# Starch-binding domain-containing protein 1 (Stbd1), Rattus norvegicus

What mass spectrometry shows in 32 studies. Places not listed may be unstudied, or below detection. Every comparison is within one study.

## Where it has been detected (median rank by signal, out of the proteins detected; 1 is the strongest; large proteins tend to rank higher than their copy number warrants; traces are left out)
* skeletal muscle [rank 660 of 2600 (2 studies, 390 to 920)]
* tibialis anterior muscle [rank 330 of 640 (1 study)]
* muscle [rank 560 of 1400 (1 study)]
* liver [rank 950 of 2800 (13 studies, middle half 720 to 1200)]
* plantaris muscle [rank 700 of 1100 (1 study)]
* primary hepatocytes [rank 990 of 2200 (1 study)]
* atrial cardiomyocytes [rank 1600 of 4400 (1 study)]
* heart [rank 2100 of 4600 (5 studies, 440 to 3400)]
* cardiomyocytes [rank 3000 of 5500 (1 study)]
* primitive heart tube [rank 3800 of 7100 (1 study)]
* bone marrow mesenchymal stromal cells [rank 4100 of 7300 (1 study)]
* neurointermediate lobe of pituitary [rank 4900 of 7300 (2 studies, 4600 to 5200)]
* spinal cord [rank 4900 of 7100 (1 study)]

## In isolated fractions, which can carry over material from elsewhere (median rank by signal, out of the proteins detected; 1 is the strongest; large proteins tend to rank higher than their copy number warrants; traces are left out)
* liver, microsomes [rank 650 of 5400 (1 study)]

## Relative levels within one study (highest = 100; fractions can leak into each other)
* skeletal muscle 100, liver 55, heart 4, lung 2
* skeletal muscle 100, lung 7

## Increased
* hippocampus of 8.5-month-old male rats | NHE6 knockout vs wild type | 1.5x (n=7)
* rat INS-1E insulinoma cells | thapsigargin 200 nM (24 h) vs untreated | 1.9x (n=2)

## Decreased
* primary cells from DMBA-induced mammary tumours of female Wistar rats, expanded in culture | 3D spheroid culture vs 2D monolayer culture | quantified only in 2D monolayer (n=5)

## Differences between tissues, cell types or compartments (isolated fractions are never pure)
* Rattus norvegicus | brain vs liver | quantified only in liver (n=3)
* Rattus norvegicus | kidney vs liver | quantified only in liver (n=3)
* Rattus norvegicus | skeletal muscle vs liver, both fresh frozen | 1.8x higher (n=4)
* Rattus norvegicus | skeletal muscle vs heart | 32x higher (n=8, technical repeats)
* Rattus norvegicus | leg muscle vs kidney | quantified only in leg muscle (n=4)